## Daphnia magna APZ42_021439, Solute carrier family

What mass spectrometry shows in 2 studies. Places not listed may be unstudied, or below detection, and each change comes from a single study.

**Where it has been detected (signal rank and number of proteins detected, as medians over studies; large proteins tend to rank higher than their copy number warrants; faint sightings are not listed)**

gut; #740 of 5000 (1 study)
whole body; #1200 of 4400 (1 study)
whole organism; #970 of 2300 (1 study)